== Pseudomonas aeruginosa PA0456 Probable cold-shock protein ==

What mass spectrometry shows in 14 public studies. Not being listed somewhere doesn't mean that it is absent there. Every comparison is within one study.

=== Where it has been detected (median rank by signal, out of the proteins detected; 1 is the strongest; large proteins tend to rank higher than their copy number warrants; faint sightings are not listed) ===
intracellular in epithelial cells (Pseudomonas aeruginosa with Homo sapiens) — no. 12 of 4200 (1 study)
cultured cells — no. 30 of 2800 (10 studies, middle half 9 to 59)
cultured cells (Pseudomonas aeruginosa with Pseudomonas phage phiKZ) — no. 59 of 3000 (2 studies, 55 to 63)
cultured cells (Pseudomonas aeruginosa with Pseudomonas phage WCHPA-P1) — no. 180 of 3400 (1 study)

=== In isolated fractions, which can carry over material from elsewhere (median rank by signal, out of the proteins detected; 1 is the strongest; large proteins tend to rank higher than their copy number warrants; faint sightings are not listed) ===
cultured cells, soluble fraction — no. 14 of 2200 (1 study)
cultured cells, extracellular vesicles — no. 73 of 1800 (1 study)

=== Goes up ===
oxaborole-resistant mutant 5 vs wild type [Pseudomonas aeruginosa cultured in LB medium to early stationary phase]: 2.7x (n=4)
oxaborole-resistant mutant 7 vs wild type [Pseudomonas aeruginosa cultured in LB medium to early stationary phase]: 2.6x (n=4)
oxaborole-resistant mutant 10 vs wild type [Pseudomonas aeruginosa cultured in LB medium to early stationary phase]: 2.8x (n=4)
oxaborole-resistant mutant 11 vs wild type [Pseudomonas aeruginosa cultured in LB medium to early stationary phase]: 2.5x (n=4)